**Caenorhabditis elegans puf-5 Pumilio domain-containing protein 5**

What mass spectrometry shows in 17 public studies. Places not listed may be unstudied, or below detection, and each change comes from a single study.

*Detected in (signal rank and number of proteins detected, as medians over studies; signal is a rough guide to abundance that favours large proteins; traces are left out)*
  germline: #290 of 720 (1 study)
  whole animal: #1500 of 5000 (3 studies, 1400 to 3000)
  gonad: #1300 of 2500 (1 study)
  whole body: #2000 of 5200 (4 studies, 750 to 2600)
  young adult: #2400 of 5400 (1 study)
  whole organism: #2300 of 4800 (4 studies, 1300 to 2900)
  gravid adult: #2100 of 3400 (1 study)

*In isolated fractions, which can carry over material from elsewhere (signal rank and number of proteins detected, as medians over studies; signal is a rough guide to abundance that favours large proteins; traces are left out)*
  whole animal, insoluble fraction: #1100 of 3900 (1 study)

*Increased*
  cisplatin (300 ug/ml, 6 h) vs untreated [1-day-old adult Caenorhabditis elegans wild-type worms]: 1.9x (n=4)

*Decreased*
  day 6 vs day 0, wild type [insoluble protein aggregates from Caenorhabditis elegans]: 29x (n=3)
  tif-1A RNAi vs control RNAi at adult day 12 [whole adult Caenorhabditis elegans worms fed E. coli HT115]: 1.7x (n=5)
  adult day 12 vs adult day 2, both control RNAi [whole adult Caenorhabditis elegans worms fed E. coli HT115]: 2.2x (n=5)

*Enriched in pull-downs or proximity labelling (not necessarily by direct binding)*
  UFD-3 TurboID pull-down vs no TurboID control [streptavidin pull-downs from Caenorhabditis elegans worms]: quantified only in UFD-3 TurboID (n=3)
  SUTU-7::TurboID pull-down vs rab-3 promoter TurboID control pull-down [streptavidin pull-downs from whole-worm lysates of Caenorhabditis elegans]: quantified only in SUTU-7 TurboID (n=3)
  UV-crosslinked vs non-crosslinked oligo(dT) capture, vhl-1(ok161) mutant [oligo(dT) pull-downs from young adult vhl-1(ok161) mutant Caenorhabditis elegans worms]: 39x (n=2)

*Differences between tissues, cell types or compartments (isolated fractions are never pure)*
  gonad vs intestine, tissue pooled from five worms [Caenorhabditis elegans]: 28x higher (n=4)